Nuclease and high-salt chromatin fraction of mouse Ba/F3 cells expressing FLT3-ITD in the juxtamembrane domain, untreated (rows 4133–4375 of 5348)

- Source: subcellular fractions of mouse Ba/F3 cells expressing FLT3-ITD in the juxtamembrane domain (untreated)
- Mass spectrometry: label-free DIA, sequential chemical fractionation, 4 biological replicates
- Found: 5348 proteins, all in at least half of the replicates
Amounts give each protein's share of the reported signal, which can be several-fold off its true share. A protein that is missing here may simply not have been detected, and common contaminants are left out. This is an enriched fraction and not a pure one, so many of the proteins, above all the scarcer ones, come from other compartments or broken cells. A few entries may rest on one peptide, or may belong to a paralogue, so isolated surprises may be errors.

- Mrpl52 [Q9D0Y8]	6.3 ppm, found in 2 of 4, usual location: mitochondrion
- Ptp4a1 [Q63739]	6.3 ppm, usual location: cell membrane and early endosome
- Cap1 [P40124]	6.3 ppm, usual location: cell membrane
- Grk6 [O70293]	6.3 ppm, found in 3 of 4, usual location: membrane
- Stat3 [P42227]	6.3 ppm, found in 2 of 4, usual location: cytoplasm and nucleus
- Vps28 [Q9D1C8]	6.3 ppm, usual location: cell membrane and late endosome membrane
- Mtmr12 [Q80TA6]	6.3 ppm, usual location: cytoplasm and sarcoplasmic reticulum
- Mtfr1 [Q99MB2]	6.3 ppm, found in 3 of 4, usual location: mitochondrion
- Pnpla7 [A2AJ88]	6.3 ppm, usual location: endoplasmic reticulum and lipid droplet
- Znf330 [Q922H9]	6.3 ppm, found in 3 of 4, usual location: nucleus and nucleolus
- Lin37 [Q9D8N6]	6.3 ppm, found in 3 of 4
- Rps6ka3 [P18654]	6.3 ppm, found in 2 of 4, usual location: nucleus and cytoplasm
- Kifc3 [O35231]	6.3 ppm, usual location: cytoplasm and cytoskeleton
- Mysm1 [Q69Z66]	6.3 ppm, usual location: nucleus and cytoplasm
- Tfe3 [Q64092]	6.3 ppm, usual location: cytoplasm and cytosol
- Mlf2 [Q99KX1]	6.3 ppm, found in 3 of 4, usual location: cytoplasm and nucleus
- Ikbkb [O88351]	6.3 ppm, found in 2 of 4, usual location: cytoplasm and nucleus
- Akap8l [Q9R0L7]	6.3 ppm, usual location: nucleus and pml body
- Sox6 [P40645]	6.2 ppm, usual location: nucleus and cytoplasm
- Ski [Q60698]	6.2 ppm, usual location: nucleus
- Sprtn [G3X912]	6.2 ppm, found in 3 of 4, usual location: nucleus and chromosome
- Map4k5 [Q8BPM2]	6.2 ppm, usual location: cytoplasm
- Snx14 [Q8BHY8]	6.2 ppm, usual location: lysosome and late endosome membrane
- Gas2l3 [Q3UWW6]	6.2 ppm, found in 3 of 4, usual location: cytoplasm and cytoskeleton
- Rptor [Q8K4Q0]	6.2 ppm, usual location: cytoplasm and lysosome
- Rmi1 [Q9D4G9]	6.2 ppm, found in 3 of 4, usual location: nucleus
- Serf2 [P84102]	6.2 ppm, found in 3 of 4
- Atxn7l2	6.1 ppm
- Mt-Cyb [P00158]	6.1 ppm, usual location: mitochondrion
- Fastkd3 [Q8BSN9]	6.1 ppm, found in 3 of 4, usual location: mitochondrion
- Oma1 [Q9D8H7]	6.1 ppm, usual location: mitochondrion
- Psmb9	6.1 ppm
- Dtl [Q3TLR7]	6.1 ppm, usual location: nucleus and cytoplasm
- Twf2 [Q9Z0P5]	6.1 ppm, found in 3 of 4, usual location: cytoplasm and cytoskeleton
- Ibtk [Q6ZPR6]	6.1 ppm, usual location: cytoplasm and membrane
- Lin52 [Q8CD94]	6.1 ppm, found in 3 of 4
- Tpst2 [O88856]	6.1 ppm, found in 3 of 4, usual location: Golgi
- Parp3 [Q3ULW8]	6.1 ppm, found in 3 of 4, usual location: nucleus and chromosome
- Pik3r1 [P26450]	6.1 ppm
- Samhd1 [Q60710]	6.1 ppm, found in 2 of 4, usual location: nucleus and chromosome
- Cers4 [Q9D6J1]	6.1 ppm, usual location: endoplasmic reticulum
- Abhd15 [Q5F2F2]	6.1 ppm, found in 3 of 4, usual location: secreted
- Mcrip1 [Q3UGS4]	6.1 ppm, usual location: nucleus and cytoplasm
- Zbtb40	6.1 ppm
- Ypel5 [P62700]	6.1 ppm, found in 3 of 4, usual location: nucleus and cytoplasm
- Abca2 [P41234]	6.1 ppm, usual location: endosome membrane and lysosome
- Znf131 [Q8K3J5]	6 ppm, found in 3 of 4, usual location: nucleus
- Pusl1 [A2ADA5]	6 ppm, found in 3 of 4
- Trit1 [Q80UN9]	6 ppm, usual location: mitochondrion and cytoplasm
- Mrps18c [Q8R2L5]	6 ppm, found in 3 of 4, usual location: mitochondrion
- Trappc1 [Q5NCF2]	6 ppm, found in 2 of 4, usual location: Golgi and endoplasmic reticulum
- Prepl [Q8C167]	6 ppm, usual location: cytoplasm and cytosol
- Ammecr1l [Q8JZZ6]	6 ppm, found in 3 of 4
- Frmd8 [Q3UFK8]	6 ppm, usual location: cytoplasm and cytosol
- Sema3a [O08665]	6 ppm, usual location: secreted
- Entpd4 [Q9DBT4]	6 ppm, usual location: cytoplasmic vesicle and autophagosome membrane
- Cmc1 [Q9CPZ8]	6 ppm, found in 3 of 4, usual location: mitochondrion
- Bbc3 [Q99ML1]	6 ppm, usual location: mitochondrion
- Snx5 [Q9D8U8]	6 ppm, usual location: endosome and early endosome
- Lin7c [O88952]	6 ppm, usual location: cell membrane and basolateral cell membrane
- Dcp2 [Q9CYC6]	6 ppm, found in 2 of 4, usual location: cytoplasm and p-body
- Wls [Q6DID7]	6 ppm, usual location: Golgi and cytoplasmic vesicle membrane
- Abcd4 [O89016]	6 ppm, usual location: endoplasmic reticulum and lysosome
- Dynlrb1 [P62627]	6 ppm, found in 3 of 4, usual location: cytoplasm and cytoskeleton
- Pabpc6	6 ppm, found in 3 of 4
- Trip4 [Q9QXN3]	6 ppm, found in 2 of 4, usual location: nucleus and cytoplasm
- Sapcd2 [Q9D818]	6 ppm, usual location: cytoplasm and nucleus
- Galnt10 [Q6P9S7]	6 ppm, usual location: Golgi
- Ugp2 [Q91ZJ5]	6 ppm, found in 2 of 4, usual location: cytoplasm
- Pros1 [Q08761]	6 ppm, found in 2 of 4, usual location: secreted
- Nab1 [Q61122]	5.9 ppm, found in 3 of 4, usual location: nucleus
- Usp22 [Q5DU02]	5.9 ppm, usual location: nucleus and cytoplasm
- Znf513 [Q6PD29]	5.9 ppm, usual location: nucleus
- Mars2 [Q499X9]	5.9 ppm, usual location: mitochondrion
- Gsk3b [Q9WV60]	5.9 ppm, usual location: cytoplasm and nucleus
- Alpl [P09242]	5.9 ppm, usual location: cell membrane and extracellular vesicle membrane
- Commd8 [Q9CZG3]	5.9 ppm, found in 2 of 4, usual location: cytoplasm and nucleus
- Edem3 [Q2HXL6]	5.9 ppm, usual location: endoplasmic reticulum
- Taf4b [G5E8Z2]	5.9 ppm, usual location: nucleus and cytoplasm
- Znf18 [Q810A1]	5.9 ppm, usual location: nucleus
- Arl14ep [Q8BIX3]	5.9 ppm, found in 3 of 4, usual location: cytoplasm
- Gabarapl2 [P60521]	5.9 ppm, usual location: cytoplasmic vesicle and autophagosome
- Pigw [Q8C398]	5.9 ppm, found in 3 of 4, usual location: endoplasmic reticulum
- Cdc6 [O89033]	5.9 ppm, usual location: nucleus and cytoplasm
- Anxa6 [P14824]	5.9 ppm, usual location: cytoplasm and melanosome
- Bcl2l11 [O54918]	5.9 ppm, usual location: membrane and mitochondrion
- Rbbp8 [Q80YR6]	5.9 ppm, usual location: nucleus and chromosome
- Xpo5 [Q924C1]	5.9 ppm, usual location: nucleus and cytoplasm
- Spg11 [Q3UHA3]	5.9 ppm, found in 3 of 4, usual location: cytoplasm and cytosol
- Slc35b4 [Q8CIA5]	5.8 ppm, found in 3 of 4, usual location: endoplasmic reticulum
- F2r [P30558]	5.8 ppm, found in 3 of 4, usual location: cell membrane
- Mapk3 [Q63844]	5.8 ppm, found in 2 of 4, usual location: cytoplasm and nucleus
- Plscr1 [Q9JJ00]	5.8 ppm, found in 2 of 4, usual location: cell membrane and nucleus
- E2f4 [Q8R0K9]	5.8 ppm, usual location: nucleus
- Trim59 [Q922Y2]	5.8 ppm, usual location: endoplasmic reticulum
- Fanca [Q9JL70]	5.8 ppm, usual location: nucleus and cytoplasm
- Pex12 [Q8VC48]	5.8 ppm, found in 3 of 4, usual location: peroxisome
- Usp45 [Q8K387]	5.8 ppm, usual location: photoreceptor inner segment and cytoplasm
- Stam2 [O88811]	5.8 ppm, found in 2 of 4, usual location: cytoplasm and early endosome membrane
- Rtel1 [Q0VGM9]	5.8 ppm, usual location: nucleus
- Bzw1 [Q9CQC6]	5.8 ppm, found in 2 of 4
- Extl3 [Q9WVL6]	5.8 ppm, usual location: endoplasmic reticulum and Golgi
- Ascc1 [Q9D8Z1]	5.8 ppm, usual location: nucleus
- Gfm2 [Q8R2Q4]	5.8 ppm, usual location: mitochondrion
- Znf496 [Q5SXI5]	5.8 ppm, usual location: nucleus
- Rad54l [P70270]	5.8 ppm, usual location: nucleus
- Chmp2a [Q9DB34]	5.8 ppm, found in 3 of 4, usual location: late endosome membrane and cytoplasm
- Psme2 [P97372]	5.8 ppm, found in 2 of 4
- E2f3 [O35261]	5.7 ppm, usual location: nucleus
- Zfp777	5.7 ppm
- Lrrfip1 [Q3UZ39]	5.7 ppm, found in 3 of 4, usual location: nucleus and cytoplasm
- Impdh1 [P50096]	5.7 ppm, found in 2 of 4, usual location: cytoplasm and nucleus
- Naxe [Q8K4Z3]	5.7 ppm, found in 2 of 4, usual location: mitochondrion and secreted
- Xpnpep1 [Q6P1B1]	5.7 ppm, found in 3 of 4, usual location: cytoplasm and cytosol
- Sclt1 [G5E861]	5.7 ppm, found in 3 of 4, usual location: cytoplasm and cytoskeleton
- Sil1 [Q9EPK6]	5.7 ppm, usual location: endoplasmic reticulum
- Dgke [Q9R1C6]	5.7 ppm, usual location: membrane and cytoplasm
- Naa35 [Q6PHQ8]	5.7 ppm, found in 3 of 4, usual location: cytoplasm
- Prr3 [Q811B5]	5.7 ppm
- Trove2	5.7 ppm
- Exoc1 [Q8R3S6]	5.7 ppm, found in 3 of 4, usual location: midbody and midbody ring
- Eps15 [P42567]	5.7 ppm, usual location: cytoplasm and cell membrane
- Mul1 [Q8VCM5]	5.6 ppm, found in 3 of 4, usual location: mitochondrion and peroxisome
- Stx17 [Q9D0I4]	5.6 ppm, usual location: endoplasmic reticulum and smooth endoplasmic reticulum membrane
- Adam9 [Q61072]	5.6 ppm, usual location: cell membrane
- Emp3 [O35912]	5.6 ppm, found in 3 of 4, usual location: membrane
- Dennd6a [Q8BH65]	5.6 ppm, found in 3 of 4, usual location: recycling endosome and cytoplasm
- Taf1a [P97357]	5.6 ppm, usual location: nucleus and nucleolus
- D2hgdh [Q8CIM3]	5.6 ppm, usual location: mitochondrion
- Hibch [Q8QZS1]	5.6 ppm, usual location: mitochondrion
- Ttc5 [Q99LG4]	5.6 ppm, found in 2 of 4, usual location: nucleus and cytoplasm
- Zfp958	5.6 ppm
- Cd300lf [Q6SJQ7]	5.5 ppm, found in 3 of 4, usual location: cell membrane
- Plin2 [P43883]	5.5 ppm, found in 2 of 4, usual location: membrane and lipid droplet
- Tex2 [Q6ZPJ0]	5.5 ppm, found in 3 of 4, usual location: endoplasmic reticulum and nucleus
- Psmb5 [O55234]	5.5 ppm, usual location: cytoplasm and nucleus
- Arl3 [Q9WUL7]	5.5 ppm, found in 2 of 4, usual location: Golgi and cytoplasm
- Atp13a3 [Q5XF89]	5.5 ppm, found in 3 of 4, usual location: recycling endosome membrane and early endosome membrane
- Ccdc50 [Q810U5]	5.5 ppm, found in 3 of 4, usual location: cytoplasm
- Rcor3 [Q6PGA0]	5.5 ppm, found in 3 of 4, usual location: nucleus
- Gss [P51855]	5.5 ppm, found in 2 of 4
- Tmem39b [Q810L4]	5.5 ppm, found in 3 of 4, usual location: endoplasmic reticulum
- Csf2rb2 [P26954]	5.5 ppm, found in 3 of 4, usual location: membrane
- Mkrn2 [Q9ERV1]	5.5 ppm, found in 3 of 4, usual location: cytoplasm and nucleus
- Atxn1 [P54254]	5.5 ppm, usual location: cytoplasm and nucleus
- Lsm10 [Q8QZX5]	5.5 ppm, found in 3 of 4, usual location: nucleus
- Rab3gap1 [Q80UJ7]	5.5 ppm, found in 3 of 4, usual location: cytoplasm and endoplasmic reticulum
- Slc4a2 [P13808]	5.5 ppm, found in 2 of 4, usual location: apical cell membrane and basolateral cell membrane
- Stk4 [Q9JI11]	5.5 ppm, usual location: cytoplasm and nucleus
- Inafm2	5.5 ppm, found in 3 of 4
- Rab4b [Q91ZR1]	5.5 ppm, found in 3 of 4, usual location: cell membrane and early endosome membrane
- Tubgcp3 [P58854]	5.5 ppm, usual location: cytoplasm and cytoskeleton
- Mrm2 [Q9CPY0]	5.4 ppm, usual location: mitochondrion
- Sugp2 [Q8CH09]	5.4 ppm, usual location: nucleus
- Dnm3 [Q8BZ98]	5.4 ppm, usual location: cytoplasm and cytoskeleton
- Stk19	5.4 ppm, found in 3 of 4
- Pex13 [Q9D0K1]	5.4 ppm, usual location: peroxisome
- Hgs [Q99LI8]	5.4 ppm, found in 2 of 4, usual location: cytoplasm and early endosome membrane
- Prss57 [Q14B24]	5.4 ppm, found in 3 of 4, usual location: cytoplasmic granule lumen and secreted
- Nedd1 [P33215]	5.4 ppm, found in 3 of 4, usual location: cytoplasm and cytoskeleton
- Trappc8	5.4 ppm, found in 3 of 4
- Mbtps1 [Q9WTZ2]	5.4 ppm, usual location: endoplasmic reticulum and Golgi
- Arl1 [P61211]	5.4 ppm, usual location: Golgi and membrane
- Eif2b4 [Q61749]	5.4 ppm, found in 2 of 4, usual location: cytoplasm and cytosol
- Ldlr [P35951]	5.4 ppm, usual location: cell membrane and membrane
- Rasa2 [P58069]	5.4 ppm, found in 3 of 4, usual location: cell membrane
- Rab24 [P35290]	5.4 ppm, found in 3 of 4, usual location: cytoplasm and cytosol
- Znf106 [O88466]	5.4 ppm, found in 3 of 4, usual location: nucleus and nucleolus
- Fn1 [P11276]	5.4 ppm, found in 2 of 4, usual location: secreted and extracellular space
- Lrrc8a [Q80WG5]	5.4 ppm, usual location: cell membrane and lysosome
- Dnajc25 [A2ALW5]	5.4 ppm, usual location: membrane
- Cep41 [Q99NF3]	5.4 ppm, usual location: cytoplasm and cytoskeleton
- Soat2 [O88908]	5.3 ppm, usual location: endoplasmic reticulum
- Arhgap6 [O54834]	5.3 ppm, found in 2 of 4, usual location: cytoplasm
- Nceh1 [Q8BLF1]	5.3 ppm, usual location: cell membrane and microsome
- Rbms2 [Q8VC70]	5.3 ppm, found in 3 of 4, usual location: nucleus
- Polr3d [Q91WD1]	5.3 ppm, usual location: nucleus
- Atp9a [O70228]	5.3 ppm, found in 3 of 4, usual location: early endosome membrane and recycling endosome membrane
- Hint2 [Q9D0S9]	5.3 ppm, found in 3 of 4, usual location: mitochondrion
- Bdp1 [Q571C7]	5.3 ppm, usual location: nucleus
- Ttc28 [Q80XJ3]	5.3 ppm, found in 3 of 4, usual location: cytoplasm and cytoskeleton
- Nus1 [Q99LJ8]	5.3 ppm, usual location: endoplasmic reticulum
- Tmem164 [Q6PHN7]	5.3 ppm, found in 3 of 4, usual location: membrane
- Cenpn [Q9CZW2]	5.3 ppm, usual location: nucleus and chromosome
- Glb1l [Q8VC60]	5.3 ppm, usual location: secreted
- Med20 [Q9R0X0]	5.3 ppm, found in 3 of 4, usual location: nucleus
- Pdcd5 [P56812]	5.2 ppm, found in 2 of 4
- Herc2 [Q4U2R1]	5.2 ppm, found in 3 of 4, usual location: cytoplasm and cytoskeleton
- Trip11	5.2 ppm
- Emilin1 [Q99K41]	5.2 ppm, found in 3 of 4, usual location: secreted and extracellular space
- Szt2 [A2A9C3]	5.2 ppm, found in 3 of 4, usual location: lysosome and peroxisome
- Ubxn7 [Q6P5G6]	5.2 ppm, found in 2 of 4, usual location: nucleus
- Mterf1a [Q8CHZ9]	5.2 ppm, usual location: mitochondrion
- Tacc1 [Q6Y685]	5.2 ppm, usual location: cytoplasm and nucleus
- Cryz [P47199]	5.2 ppm, found in 2 of 4, usual location: cytoplasm
- Hscb [Q8K3A0]	5.2 ppm, found in 3 of 4, usual location: cytoplasm and mitochondrion
- Eri3 [Q8C460]	5.2 ppm, found in 2 of 4
- Znf507 [Q6ZPY5]	5.2 ppm, usual location: nucleus
- Zc3h7b	5.1 ppm
- Zc3hav1l [Q8BFR1]	5.1 ppm
- Dennd2d [Q91VV4]	5.1 ppm, found in 3 of 4, usual location: cytoplasm
- Zfp189	5.1 ppm
- Mycn [P03966]	5.1 ppm, found in 3 of 4, usual location: nucleus
- Igfbp4 [P47879]	5.1 ppm, found in 3 of 4, usual location: secreted
- Vps41 [Q5KU39]	5.1 ppm, usual location: endosome membrane and late endosome membrane
- Gm5483	5.1 ppm, found in 2 of 4
- Ankzf1 [Q80UU1]	5.1 ppm, usual location: cytoplasm
- Yaf2 [Q99LW6]	5.1 ppm, found in 2 of 4, usual location: nucleus
- Stxbp4 [Q9WV89]	5.1 ppm, found in 2 of 4, usual location: cytoplasm
- Synj1 [Q8CHC4]	5.1 ppm, found in 3 of 4, usual location: cytoplasm and perinuclear region
- Aip [O08915]	5.1 ppm, found in 2 of 4, usual location: cytoplasm
- Ctps2 [P70303]	5.1 ppm, found in 3 of 4
- Ppp1r9b [Q6R891]	5.1 ppm, found in 3 of 4, usual location: cytoplasm and cytoskeleton
- Drg2 [Q9QXB9]	5.1 ppm, found in 2 of 4, usual location: nucleus and cytoplasm
- Mgat5 [Q8R4G6]	5.1 ppm, usual location: Golgi and perikaryon
- Xylt2 [Q9EPL0]	5.1 ppm, usual location: Golgi and secreted
- Krt19 [P19001]	5.1 ppm, found in 2 of 4
- Zfp53	5 ppm
- Prkar2a [P12367]	5 ppm, found in 3 of 4, usual location: cytoplasm and cell membrane
- Keap1 [Q9Z2X8]	5 ppm, usual location: cytoplasm and nucleus
- Cdk6 [Q64261]	5 ppm, found in 3 of 4, usual location: cytoplasm and nucleus
- Polr3c [Q9D483]	5 ppm, usual location: nucleus
- Rab31 [Q921E2]	5 ppm, found in 3 of 4, usual location: early endosome and Golgi
- Dag1 [Q62165]	5 ppm, found in 3 of 4, usual location: secreted and extracellular space
- 4933434E20Rik	5 ppm, found in 3 of 4
- Foxj3 [Q8BUR3]	5 ppm, usual location: nucleus
- Tcn2 [O88968]	5 ppm, usual location: secreted
- Zbtb24 [Q80X44]	5 ppm, found in 3 of 4, usual location: nucleus
- Gpt2 [Q8BGT5]	5 ppm
- Topors [Q80Z37]	5 ppm, usual location: nucleus and pml body
- Rassf1 [Q99MK9]	4.9 ppm, found in 3 of 4, usual location: cytoplasm and cytoskeleton
- Bcs1l [Q9CZP5]	4.9 ppm, usual location: mitochondrion
- Mycbp [Q9EQS3]	4.9 ppm, found in 2 of 4, usual location: cytoplasm and nucleus
- Slc25a40 [Q8BGP6]	4.9 ppm, usual location: mitochondrion
- Med31 [Q9CXU1]	4.9 ppm, found in 3 of 4, usual location: nucleus
- Anxa4 [P97429]	4.9 ppm, found in 3 of 4, usual location: zymogen granule membrane
- Tmem260 [Q8BMD6]	4.9 ppm, found in 3 of 4, usual location: endoplasmic reticulum
- Znhit3 [Q9CQK1]	4.9 ppm, found in 2 of 4, usual location: cytoplasm and nucleus
- Hist1h2af [Q8CGP5]	4.9 ppm, found in 2 of 4, usual location: nucleus and chromosome
- Tnfaip8 [Q921Z5]	4.9 ppm, found in 3 of 4, usual location: cytoplasm
- Snx6 [Q6P8X1]	4.9 ppm, usual location: early endosome membrane and cytoplasmic vesicle
- Sbno1 [Q689Z5]	4.9 ppm, found in 2 of 4, usual location: nucleus
- Sec22a [Q8BH47]	4.9 ppm, found in 3 of 4, usual location: endoplasmic reticulum